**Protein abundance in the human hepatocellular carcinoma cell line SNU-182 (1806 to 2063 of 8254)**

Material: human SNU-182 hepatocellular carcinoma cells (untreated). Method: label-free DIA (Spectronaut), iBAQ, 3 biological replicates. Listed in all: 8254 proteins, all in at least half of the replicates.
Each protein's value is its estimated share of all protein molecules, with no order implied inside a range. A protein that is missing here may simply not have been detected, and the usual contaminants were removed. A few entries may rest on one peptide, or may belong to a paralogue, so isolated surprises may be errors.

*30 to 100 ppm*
- ACAA1
- ACO1
- ACTA1
- ACYP2
- ADD1
- ADPRS
- AFG2A
- AGFG1
- AHCYL2
- AP1S2
- ARFIP1
- ARL6IP1
- ATP6V1F
- ATXN10
- BCCIP
- BDH2
- BID
- BPHL
- CARM1
- CARS1
- CBX1
- CCDC47
- CCDC6
- CCDC86
- CCS
- CDC34
- CDC42EP3
- CDIPT
- CDK2
- CDK4
- CFAP20
- CHD4
- CKS2
- CMBL
- CNP
- CNPY3
- COL11A1
- COL18A1
- COPS7A
- COX20
- CRK
- CSDC2
- CSPG4
- CTBP2
- CUL1
- CUTA
- CYB5B
- CYRIA
- DDAH1
- DDRGK1
- DDX24
- DDX41
- DHCR24
- DIS3
- DNAJA3
- DNAJC10
- DNAJC19
- DRG2
- DYNLL2
- DYNLRB1
- EDC4
- EIF1AD
- ELAVL2
- EMC1
- ENOPH1
- EPHA2
- ERLIN2
- EXOC7
- EXOSC1
- EXOSC2
- FADS2
- FAM136A
- FAM98B
- FGF2
- FHL3
- FN3KRP
- GCDH
- GCLM
- GFPT2
- GNA11
- GNAI2
- GNPNAT1
- GOLGA7
- GOSR2
- GPC4
- GTF2F1
- GYG1
- HARS2
- HCFC1
- HEBP1
- HEXIM1
- HSD17B2
- HSP90AB4P
- IFT27
- ILKAP
- INF2
- IVNS1ABP
- KPNA3
- LAMB1
- LRATD2
- LRRC40
- LSM1
- LSM14A
- LUC7L
- LUZP1
- LYRM4
- LZIC
- MAPK3
- ME1
- MEMO1
- MIEF1
- MPHOSPH6
- MRPL18
- MRPL37
- MRPL38
- MRPL4
- MRPL45
- MRPL47
- MRPL49
- MRPL50
- MRPS18A
- MRPS18B
- MRPS35
- MTHFD2
- MTREX
- MTX2
- NAT10
- NATD1
- NCOA5
- NDUFA10
- NDUFA11
- NDUFA6
- NDUFB1
- NDUFB11
- NDUFB6
- NDUFB9
- NDUFC2
- NDUFS2
- NECAP2
- NIBAN2
- NOC2L
- NOP2
- NRAS
- NRBP1
- NSA2
- NUDT2
- NUDT3
- NUFIP2
- NUP37
- NUP54
- OGFR
- PAK4
- PDHX
- PHF6
- PICALM
- PITHD1
- POLDIP3
- POLR2B
- POLR2E
- POMP
- PPA2
- PPCS
- PPIL2
- PPIL3
- PPP1R8
- PPP6C
- PREB
- PREP
- PRPF3
- PSAP
- PSMD10
- PSPH
- PTCD3
- PTGIS
- PTGR1
- PYM1
- RAB22A
- RAB3GAP2
- RALA
- RANBP3
- RBM4
- RBMS1
- RFC5
- RIDA
- RIMOC1
- RNASEH2C
- RNF169
- RPA1
- RPS27A
- RRAS
- RRM1
- SAFB2
- SARS2
- SCAMP1
- SCAMP3
- SDF4
- SEC24B
- SEC24D
- SEC61A1
- SEPHS1
- SERPINE2
- SF3B4
- SF3B5
- SH3PXD2B
- SHARPIN
- SLC1A3
- SLC1A5
- SLX9
- SMAD1
- SMAP1
- SMARCC1
- SMC1A
- SMN1
- SNAP23
- SNF8
- SNX1
- SON
- SPCS2
- SPCS3
- SPTLC1
- SRP19
- STX4
- STX7
- STXBP2
- TARS2
- TBXT
- TGFBR2
- TM9SF3
- TMED5
- TMEM65
- TNKS1BP1
- TOP2A
- TPD52
- TRA2A
- TTLL12
- TUBB2B
- TUBB4A
- UBA3
- UBE2C
- UBFD1
- UQCC2
- UQCRH
- USP10
- USP9X
- UTP14A
- VAMP2
- VAMP7
- VPS28
- VPS45
- WASHC3
- WDR5
- YAP1
- YARS2
- YES1
- YTHDF2
- ZC3H15
- ZMPSTE24
- ZNF428